# Tibialis anterior muscle proteome of Lewis rats with experimental autoimmune neuritis after sham antibody treatment (1 to 319 of 639)

Experimental autoimmune neuritis is a rat model of Guillain-Barré syndrome. It was induced in female Lewis rats by immunizing them with a neuritogenic peptide of the myelin protein P2 in complete Freund's adjuvant, and it causes demyelination, denervation and secondary muscle wasting. These rats received an anti-HIV isotype control antibody at 18, 22 and 26 days after immunization, as the sham comparison for an antibody that blocks activin type II receptors, which mediate myostatin and activin signalling. The tibialis anterior muscle was collected at day 30, during the recovery phase.

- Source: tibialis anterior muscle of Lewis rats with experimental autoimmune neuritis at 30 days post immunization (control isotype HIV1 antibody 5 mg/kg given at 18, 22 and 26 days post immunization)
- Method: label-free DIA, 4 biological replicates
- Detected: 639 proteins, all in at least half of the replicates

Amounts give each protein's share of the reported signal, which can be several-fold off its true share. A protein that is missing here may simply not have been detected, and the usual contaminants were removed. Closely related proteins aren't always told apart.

gene	protein	amount (ppm)	detected in
Acta1	Actin, alpha skeletal muscle	190000	4/4
Tpm2	Tropomyosin beta chain	86000	4/4
Myh2	Myosin-2	77000	4/4
Myl1	Myosin light chain 1/3, skeletal muscle isoform	53000	4/4
Myh4	Myosin-4	45000	4/4
Gapdh	Glyceraldehyde-3-phosphate dehydrogenase	43000	4/4
Ckm	Creatine kinase M-type	36000	4/4
Atp2a1	Sarcoplasmic/endoplasmic reticulum calcium ATPase 1	32000	4/4
Pkm	Pyruvate kinase PKM	25000	4/4
Col1a2	Collagen alpha-2(I) chain	20000	4/4
Aldoa	Fructose-bisphosphate aldolase A	20000	4/4
Myh1	Myosin heavy chain 4	18000	4/4
Myl6	Myosin light polypeptide 6	15000	4/4
Pygm	Alpha-1,4 glucan phosphorylase	14000	4/4
Eno3	Beta-enolase	11000	4/4
Ldha	L-lactate dehydrogenase A chain	11000	4/4
Ca3	Carbonic anhydrase 3	8400	4/4
Col1a1	Collagen alpha-1(I) chain	8400	4/4
Pgam2	Phosphoglycerate mutase 2	8300	4/4
Actn3	Actinin alpha 3	7900	4/4
Mybpc2	Myosin binding protein C2	7800	4/4
Atp5f1a	ATP synthase F(1) complex subunit alpha, mitochondrial	7600	4/4
Tpm1	Tropomyosin alpha-1 chain	7600	4/4
H2ac25	Histone H2A type 3	7500	4/4
Pvalb	Parvalbumin alpha	7300	4/4
Myh7	Myosin-7	7200	4/4
Atp5f1b	ATP synthase F(1) complex catalytic subunit beta, mitochondrial	5000	4/4
Q00715	Histone H2B type 1	4500	4/4
Tpi1	Triosephosphate isomerase	4300	4/4
Eef1a2	Elongation factor 1-alpha 2	4000	4/4
Myl3	Myosin light chain 3	3900	4/4
Alb	Albumin	3700	4/4
Pfkm	ATP-dependent 6-phosphofructokinase, muscle type	3700	4/4
Pgk1	Phosphoglycerate kinase 1	3600	4/4
Ldb3	LIM domain binding 3	3600	4/4
Myom2	Myomesin 2	3400	4/4
Hbb	Hemoglobin subunit beta-1	3000	4/4
Mdh2	Malate dehydrogenase, mitochondrial	2900	4/4
Mdh1	Malate dehydrogenase, cytoplasmic	2900	4/4
Hba1	Hemoglobin subunit alpha-1/2	2800	4/4
Des		2700	4/4
Myom1	Myomesin 1	2600	4/4
Got1	Aspartate aminotransferase, cytoplasmic	2500	4/4
Tnnt3	Troponin T, fast skeletal muscle	2400	4/4
Ckmt2	Creatine kinase S-type, mitochondrial	2300	4/4
Tnni2	Troponin I, fast skeletal muscle	2100	4/4
Tnnt1	Troponin T, slow skeletal muscle	2100	4/4
Pdlim7	PDZ and LIM domain protein 7	2000	4/4
Mb	Myoglobin	2000	4/4
Pgm1		1900	4/4
Park7	Parkinson disease protein 7 homolog	1800	4/4
Neb	Nebulin	1700	4/4
Ckb	Creatine kinase B-type	1700	4/4
Aco2	Aconitate hydratase, mitochondrial	1700	4/4
Ttn	Titin	1600	4/4
Actn2	Actinin alpha 2	1600	4/4
Myh8	Myosin-8	1500	4/4
Got2	Aspartate aminotransferase, mitochondrial	1500	4/4
Cox4i1	Cytochrome c oxidase subunit 4 isoform 1, mitochondrial	1500	4/4
Fabp3	Fatty acid-binding protein, heart	1500	4/4
Hspa8	Heat shock cognate 71 kDa protein	1400	4/4
Ak1	Adenylate kinase isoenzyme 1	1400	4/4
Dld	Dihydrolipoyl dehydrogenase, mitochondrial	1400	4/4
Pdlim5	PDZ and LIM domain protein 5	1300	4/4
Uqcrc1	Cytochrome b-c1 complex subunit 1, mitochondrial	1300	4/4
Agl	Glycogen debranching enzyme	1200	4/4
P11517	Hemoglobin subunit beta-2	1200	4/4
Srl	Sarcalumenin	1100	4/4
Uqcrfs1	Cytochrome b-c1 complex subunit Rieske, mitochondrial	1100	4/4
Tnni1	Troponin I, slow skeletal muscle	1100	4/4
Slc25a4	ADP/ATP translocase 1	1100	4/4
Hspb6	Heat shock protein beta-6	1100	4/4
Tnnc2	Troponin C, skeletal muscle	1000	4/4
Smyd1	[histone H3]-lysine(4) N-trimethyltransferase	1000	4/4
Pdha1	Pyruvate dehydrogenase E1 component subunit alpha, somatic form, mitochondrial	980	4/4
Cs	Citrate synthase, mitochondrial	970	4/4
Myot		960	4/4
Mybpc1	Myosin binding protein C1	940	4/4
Mybph	Myosin-binding protein H	940	4/4
H4c2	Histone H4	940	4/4
Myoz1	Myozenin 1	930	4/4
Capza2	F-actin-capping protein subunit alpha-2	920	4/4
Cox6c2	Cytochrome c oxidase subunit 6C-2	920	4/4
Prdx2	Peroxiredoxin-2	910	4/4
Idh2	Isocitrate dehydrogenase [NADP], mitochondrial	840	4/4
Ogdh	2-oxoglutarate dehydrogenase complex component E1	820	4/4
Fmod	Fibromodulin	810	4/4
Ryr1	Ryanodine receptor 1	810	4/4
Uqcrc2	Cytochrome b-c1 complex subunit 2, mitochondrial	770	4/4
Gpi	Glucose-6-phosphate isomerase	750	4/4
Casq1	Calsequestrin-1	730	4/4
Prdx4	Peroxiredoxin-4	730	4/4
Cycs	Cytochrome c, somatic	700	4/4
Actb/Actg1	Actin, cytoplasmic 1	690	4/4
Vdac2	Non-selective voltage-gated ion channel VDAC2	670	4/4
Ndufs1	NADH-ubiquinone oxidoreductase 75 kDa subunit, mitochondrial	670	4/4
Phkb	Phosphorylase b kinase regulatory subunit	670	4/4
Ckmt2		660	4/4
Flnc	Filamin-C	660	4/4
Lgals1	Galectin-1	660	4/4
Gpd1	Glycerol-3-phosphate dehydrogenase [NAD(+)], cytoplasmic	660	4/4
Hspb1	Heat shock protein beta-1	660	4/4
Adss1	Adenylosuccinate synthetase isozyme 1	650	4/4
Mylk2	Myosin light chain kinase 2	650	4/4
Col6a2	Collagen type VI alpha 2 chain	650	4/4
Slc25a12	Electrogenic aspartate/glutamate antiporter SLC25A12, mitochondrial	650	4/4
Atp5mf	ATP synthase F(0) complex subunit f, mitochondrial	640	4/4
Vdac1	Non-selective voltage-gated ion channel VDAC1	640	4/4
H1-4	Histone H1.4	610	4/4
Ywhag	14-3-3 protein gamma	610	4/4
Kera	Keratocan	610	4/4
Anxa6	Annexin A6	600	4/4
Ampd1	AMP deaminase 1	590	4/4
Cyc1	Cytochrome c-1	590	4/4
Ndufb11	NADH dehydrogenase [ubiquinone] 1 beta subcomplex subunit 11, mitochondrial	590	4/4
Nme2	Nucleoside diphosphate kinase B	580	4/4
Hspa5	Endoplasmic reticulum chaperone BiP	570	4/4
Atp5po	ATP synthase peripheral stalk subunit OSCP, mitochondrial	570	4/4
Etfb	Electron transfer flavoprotein subunit beta	570	4/4
Ndufa4		550	4/4
Eef2	Elongation factor 2	550	4/4
Hadhb	Trifunctional enzyme subunit beta, mitochondrial	540	4/4
Gys1	Glycogen [starch] synthase, muscle	540	4/4
Cox5b	Cytochrome c oxidase subunit 5B, mitochondrial	530	4/4
Col6a1	Collagen type VI alpha 1 chain	530	4/4
Atp5f1c	ATP synthase F(1) complex subunit gamma, mitochondrial	530	4/4
Myoz3	Synaptopodin	530	4/4
Mt-co2	Cytochrome c oxidase subunit 2	530	4/4
Klhl41	Kelch-like protein 41	520	4/4
P56571	ES1 protein homolog, mitochondrial	510	4/4
Tubb5	Tubulin beta-5 chain	510	4/4
Atp5pd	ATP synthase peripheral stalk subunit d, mitochondrial	510	4/4
Myl2	Myosin regulatory light chain 2, ventricular/cardiac muscle isoform	510	4/4
Idh3a	Isocitrate dehydrogenase [NAD] subunit alpha, mitochondrial	490	4/4
Cfl2	Cofilin-2	480	4/4
Cacna2d1	Voltage-dependent calcium channel subunit alpha-2/delta-1	480	4/4
Nipsnap2	Glioblastoma amplified sequence	480	4/4
Pdhb	Pyruvate dehydrogenase E1 component subunit beta, mitochondrial	480	4/4
Ndufa13	NADH dehydrogenase [ubiquinone] 1 alpha subcomplex subunit 13	480	4/4
Acat1	Acetyl-CoA acetyltransferase, mitochondrial	480	4/4
Ndufs3	NADH dehydrogenase [ubiquinone] iron-sulfur protein 3, mitochondrial	480	4/4
Hadh	Hydroxyacyl-coenzyme A dehydrogenase, mitochondrial	480	4/4
Tuba4a	Tubulin alpha-4A chain	470	4/4
Sod1	Superoxide dismutase [Cu-Zn]	470	4/4
Plec	Plectin	460	4/4
Akr1b1	Aldo-keto reductase family 1 member B1	460	4/4
Lum	Lumican	450	4/4
Ddt	D-dopachrome decarboxylase	450	4/4
Sucla2	Succinate--CoA ligase	440	4/4
Uqcrb	Cytochrome b-c1 complex subunit 7	440	4/4
H3-3b	Histone H3.3	430	4/4
Atp1a2	Sodium/potassium-transporting ATPase subunit alpha-2	430	4/4
Atp5pb	ATP synthase peripheral stalk subunit b, mitochondrial	430	4/4
Dcn	Decorin	420	4/4
Acadvl	Very long-chain specific acyl-CoA dehydrogenase, mitochondrial	420	4/4
Eno1	Alpha-enolase	410	4/4
Calr	Calreticulin	400	4/4
Trim72	Tripartite motif-containing protein 72	400	4/4
Obscn	Obscurin, cytoskeletal calmodulin and titin-interacting RhoGEF	390	4/4
Hsp90ab1	Heat shock protein HSP 90-beta	370	4/4
Uqcrh	Cytochrome b-c1 complex subunit 6, mitochondrial	370	4/4
Gstm2	Glutathione S-transferase Mu 2	370	4/4
Myh3	Myosin-3	360	4/4
Sdhb	Succinate dehydrogenase [ubiquinone] iron-sulfur subunit, mitochondrial	360	4/4
Hadha	Trifunctional enzyme subunit alpha, mitochondrial	360	4/4
Ndufv1	NADH dehydrogenase [ubiquinone] flavoprotein 1, mitochondrial	360	4/4
Sdha	Succinate dehydrogenase [ubiquinone] flavoprotein subunit, mitochondrial	360	4/4
Atp5me	ATP synthase F(0) complex subunit e, mitochondrial	350	4/4
Prdx6	Peroxiredoxin-6	350	4/4
Fh	Fumarate hydratase, mitochondrial	340	4/4
Fbn1	Fibrillin 1	330	4/4
Glo1	Lactoylglutathione lyase	330	4/4
Bin1	Myc box-dependent-interacting protein 1	330	4/4
Tf	Serotransferrin	320	4/4
Ndufa10	NADH dehydrogenase [ubiquinone] 1 alpha subcomplex subunit 10, mitochondrial	310	4/4
Dlst	Dihydrolipoyllysine-residue succinyltransferase component of 2-oxoglutarate dehydrogenase complex, mitochondrial	310	4/4
Myoz2	Myozenin 2	300	3/4
Dlat	Dihydrolipoyllysine-residue acetyltransferase component of pyruvate dehydrogenase complex, mitochondrial	300	4/4
Ndufv2	NADH dehydrogenase [ubiquinone] flavoprotein 2, mitochondrial	300	4/4
Pgp	Glycerol-3-phosphate phosphatase	300	4/4
Ugp2	UTP--glucose-1-phosphate uridylyltransferase	300	4/4
Prelp	Prolargin	300	4/4
Chchd3	Coiled-coil-helix-coiled-coil-helix domain containing 3	290	4/4
Hspe1	10 kDa heat shock protein, mitochondrial	290	4/4
Ywhae	14-3-3 protein epsilon	290	4/4
Hspa4	Heat shock 70 kDa protein 4	280	3/4
Tpm3	Tropomyosin 3	280	4/4
Eef1d	Elongation factor 1-delta	280	4/4
Padi2	Protein-arginine deiminase type-2	270	4/4
Nnt	proton-translocating NAD(P)(+) transhydrogenase	270	4/4
Bsg	Basigin	270	4/4
Rtn2	Reticulon-2	270	4/4
Apobec2		270	4/4
Lmna	Prelamin-A/C	260	4/4
Pdlim3	PDZ and LIM domain protein 3	260	4/4
Ivd	Isovaleryl-CoA dehydrogenase, mitochondrial	260	4/4
Tufm	Elongation factor Tu, mitochondrial	260	4/4
Pebp1	Phosphatidylethanolamine-binding protein 1	250	4/4
Hspd1	60 kDa heat shock protein, mitochondrial	250	4/4
Fabp4	Fatty acid-binding protein, adipocyte	250	3/4
Synpo2l	Synaptopodin 2-like	250	4/4
Ogn	Mimecan	250	4/4
Ndufa2	NADH dehydrogenase [ubiquinone] 1 alpha subcomplex subunit 2	250	4/4
Prdx3	Thioredoxin-dependent peroxide reductase, mitochondrial	250	4/4
D3Z874		240	4/4
Tubb4b	Tubulin beta-4B chain	240	4/4
Ndufb4	NADH dehydrogenase [ubiquinone] 1 beta subcomplex subunit 4	240	4/4
Acadl	Long-chain specific acyl-CoA dehydrogenase, mitochondrial	230	4/4
Capzb	F-actin-capping protein subunit beta	230	4/4
Fundc2	FUN14 domain-containing protein 2	230	3/4
Ncl	Nucleolin	230	2/4
Macrod1	ADP-ribose glycohydrolase MACROD1	230	3/4
Acyp2	Acylphosphatase-2	220	4/4
Rps18	Small ribosomal subunit protein uS13	220	4/4
Smtnl2	Smoothelin-like 2	220	4/4
Rpsa	Small ribosomal subunit protein uS2	210	4/4
Tmod4	Tropomodulin 4	210	4/4
Hbb-b1	Globin a1	210	4/4
Prdx1	Peroxiredoxin-1	210	4/4
Suclg1	Succinate--CoA ligase [ADP/GDP-forming] subunit alpha, mitochondrial	210	3/4
Ndufs2	NADH dehydrogenase [ubiquinone] iron-sulfur protein 2, mitochondrial	210	4/4
Snta1	Alpha-1-syntrophin	210	4/4
H1-0	Histone H1.0	210	4/4
Acadm	Medium-chain specific acyl-CoA dehydrogenase, mitochondrial	200	4/4
Vim	Vimentin	200	4/4
Acaa2	3-ketoacyl-CoA thiolase, mitochondrial	200	4/4
Jph1	Junctophilin	200	4/4
Wdr1	WD repeat-containing protein 1	200	4/4
Mpz	Myelin protein P0	200	3/4
Acta2/Actg2/Actc1	Actin, aortic smooth muscle	200	3/4
Txn	Thioredoxin	200	4/4
Ubb/Rps27a/Uba52/…	Polyubiquitin-B	200	4/4
Phkg1	Phosphorylase b kinase gamma catalytic chain, skeletal muscle/heart isoform	200	4/4
Slc25a11	Mitochondrial 2-oxoglutarate/malate carrier protein	200	4/4
Nid1	Nidogen 1	190	4/4
Acadsb	Short/branched chain specific acyl-CoA dehydrogenase, mitochondrial	190	4/4
Myo1c	Unconventional myosin-Ic	190	4/4
Mpst	3-mercaptopyruvate sulfurtransferase	190	4/4
Synpo2	Synaptopodin-2	190	4/4
Coq8a	Atypical kinase COQ8A, mitochondrial	190	4/4
Ndufb5	NADH dehydrogenase [ubiquinone] 1 beta subcomplex subunit 5, mitochondrial	190	4/4
Jph2	Junctophilin-2	180	4/4
Etfa	Electron transfer flavoprotein subunit alpha, mitochondrial	180	4/4
Synm	Synemin	180	4/4
Ndufa6	NADH dehydrogenase [ubiquinone] 1 alpha subcomplex subunit 6	180	4/4
Ube2v2	Ubiquitin-conjugating enzyme E2 variant 2	180	4/4
Hsp90aa1	Heat shock protein HSP 90-alpha	170	4/4
Phb2	Prohibitin-2	170	4/4
Rpl7	Large ribosomal subunit protein uL30	170	4/4
Rpl18	Large ribosomal subunit protein eL18	160	4/4
Coq9	Ubiquinone biosynthesis protein COQ9, mitochondrial	160	4/4
Prkaca/Prkacb	cAMP-dependent protein kinase catalytic subunit alpha	160	3/4
Fhl1	Four and a half LIM domains protein 1	160	3/4
Aspn		160	4/4
Ppa1	Inorganic pyrophosphatase	160	4/4
Hspb2	Heat shock protein beta-2	160	4/4
Hspa9	Stress-70 protein, mitochondrial	160	4/4
Cilp2	Cartilage intermediate layer protein 2	160	4/4
Ube2n	Ubiquitin-conjugating enzyme E2 N	160	4/4
Emc8	ER membrane protein complex subunit 8	160	4/4
Cryab	Alpha-crystallin B chain	160	4/4
Psmb6	Proteasome subunit beta type-6	160	4/4
Cacna2d1		160	4/4
Cacnb1	Voltage-dependent L-type calcium channel subunit beta-1	150	4/4
Gart	Trifunctional purine biosynthetic protein adenosine-3	150	3/4
Cltc	Clathrin heavy chain 1	150	4/4
Idh3g	Isocitrate dehydrogenase [NAD] subunit gamma 1, mitochondrial	150	4/4
Hint1	Adenosine 5'-monophosphoramidase HINT1	150	3/4
Tmem109	Voltage-gated monoatomic cation channel TMEM109	150	4/4
Dbi	Acyl-CoA-binding protein	150	4/4
Ndufs7		150	4/4
Gdi2	Rab GDP dissociation inhibitor beta	150	4/4
Dhrs7c	Dehydrogenase/reductase SDR family member 7C	140	4/4
Uqcrq	Cytochrome b-c1 complex subunit 8	140	4/4
Rtn4	Reticulon-4	140	4/4
Klhl40	Kelch-like family member 40	140	4/4
Gpt	Alanine aminotransferase 1	140	4/4
Cpt2	Carnitine O-palmitoyltransferase 2, mitochondrial	140	4/4
Nit2	Omega-amidase NIT2	140	4/4
Trdn	Triadin	140	4/4
Tst	Thiosulfate sulfurtransferase	140	4/4
Actn1	Alpha-actinin-1	140	4/4
Selenbp1	Methanethiol oxidase	140	4/4
Pdhx	Dihydrolipoamide acetyltransferase component of pyruvate dehydrogenase complex	140	4/4
Ndufb10	NADH dehydrogenase [ubiquinone] 1 beta subcomplex subunit 10	140	4/4
Cpt1b	Carnitine O-palmitoyltransferase 1, muscle isoform	140	4/4
Apoe	Apolipoprotein E	140	4/4
Rpl8	Large ribosomal subunit protein uL2	130	4/4
Vcp	Transitional endoplasmic reticulum ATPase	130	4/4
Hpx	Hemopexin	130	3/4
A1i3	Alpha-1-inhibitor 3	130	4/4
Atp2a2	Sarcoplasmic/endoplasmic reticulum calcium ATPase 2	130	3/4
Ndufa5	NADH dehydrogenase [ubiquinone] 1 alpha subcomplex subunit 5	130	3/4
Mvp	Major vault protein	130	4/4
Ndufs6	NADH:ubiquinone oxidoreductase subunit S6-like 1	130	4/4
Ppp2r1a	Protein phosphatase 2 scaffold subunit A alpha	130	4/4
Hspg2	Heparan sulfate proteoglycan 2	130	4/4
Rpl13	Large ribosomal subunit protein eL13	130	4/4
Endog		130	4/4
Atic	Bifunctional purine biosynthesis protein ATIC	130	4/4
Rps3a	Small ribosomal subunit protein eS1	130	4/4
Atp5f1e	ATP synthase F(1) complex subunit epsilon, mitochondrial	130	3/4
Rpl6	Large ribosomal subunit protein eL6	130	4/4
Anxa11	Annexin	130	4/4
Aldh6a1	Methylmalonate-semialdehyde/malonate-semialdehyde dehydrogenase [acylating], mitochondrial	130	4/4
Actbl2	Actin, beta-like 2	130	4/4
Idh3B	Isocitrate dehydrogenase [NAD] subunit beta, mitochondrial	120	4/4
Pfn2	Profilin-2	120	4/4
Preb	Guanine nucleotide-exchange factor SEC12	120	3/4
Phpt1		120	4/4
Hspb8	Heat shock protein beta-8	120	4/4
Ppp2cb/Ppp2ca	Serine/threonine-protein phosphatase 2A catalytic subunit beta isoform	120	4/4
Eci1	Enoyl-CoA delta isomerase 1, mitochondrial	120	4/4
Mapk12	Mitogen-activated protein kinase 12	120	3/4
Gyg1	Glycogenin-1	120	4/4
Rps9	Small ribosomal subunit protein uS4	120	4/4
Phb1	Prohibitin 1	120	4/4
Immt	MICOS complex subunit Mic60	120	4/4
Ndrg2	Protein NDRG2	120	4/4

Sarcomeric proteins, glycolytic enzymes and creatine kinase make up most of the top of the list. Fast myosin heavy chains (Myh2, Myh4, Myh1) far exceed slow Myh7, as expected for tibialis anterior. Collagen I, albumin and haemoglobin come from connective tissue and blood within the muscle.